**Escherichia coli hyaE Hydrogenase-1 operon protein HyaE [P19931]**

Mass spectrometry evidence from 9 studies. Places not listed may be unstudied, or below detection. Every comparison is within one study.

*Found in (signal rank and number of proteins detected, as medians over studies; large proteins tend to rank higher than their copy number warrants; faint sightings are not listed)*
- cultured cells [no. 1100 of 2000 (6 studies, 530 to 1300)]
- biofilm [no. 1700 of 2500 (1 study)]

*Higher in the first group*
- early stationary phase vs exponential phase, in Escherichia coli K-12 DH5α cells grown in M9LB medium: 4× (n=3)

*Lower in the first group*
- lon E240K suppressor vs rnpA49 parent, both at 30 C, in Escherichia coli K-12 MG1655 cultures: 1.5× (n=2)
- 5x rnpA49 amplification vs rnpA49 parent, both at 30 C, in Escherichia coli K-12 MG1655 cultures: 1.8× (n=2)
- tolC ybjP double deletion vs wild type, stationary phase, in Escherichia coli BW25113 cells grown in Mueller Hinton broth, stationary phase: 1.7× (n=3)